Rattus norvegicus Fgd1 (FYVE, RhoGEF and PH domain-containing protein 1) [A0A8I5ZMG2]

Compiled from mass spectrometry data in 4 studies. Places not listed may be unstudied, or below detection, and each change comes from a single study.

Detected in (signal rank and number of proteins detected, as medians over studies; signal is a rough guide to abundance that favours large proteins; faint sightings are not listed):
INS-1E cells | no. 5100 of 10000 (1 study)
hippocampus | no. 4900 of 8900 (2 studies, 3900 to 6000)

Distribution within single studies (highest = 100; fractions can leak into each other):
fractions of INS-1E cells: cytoplasm 100, whole 31, nucleus 8, membranes 7

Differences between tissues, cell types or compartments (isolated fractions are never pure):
Rattus norvegicus INS-1E cells | cytoplasm vs total lysate | 2.5x higher (n=3)
Rattus norvegicus INS-1E cells | membrane fraction vs total lysate | 5.3x lower (n=3)
Rattus norvegicus INS-1E cells | nucleus vs total lysate | 3.9x lower (n=3)

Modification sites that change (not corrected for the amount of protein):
S197 phosphorylation (F1LQ56): differentiated rat L6 myotubes | hyperosmotic stress vs untreated | 1.5x higher (n=3)